Title: Haloferax volcanii lsm, RNA-binding protein Lsm

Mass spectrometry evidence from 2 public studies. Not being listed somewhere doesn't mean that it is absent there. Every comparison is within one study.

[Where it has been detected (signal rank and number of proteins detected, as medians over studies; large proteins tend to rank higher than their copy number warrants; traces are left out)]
cultured cells	#260 of 2200 (1 study)

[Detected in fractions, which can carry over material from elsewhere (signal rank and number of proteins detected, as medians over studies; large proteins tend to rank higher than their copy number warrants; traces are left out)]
cultured cells, membranes	#290 of 2200 (1 study)
cultured cells, soluble fraction	#530 of 2200 (1 study)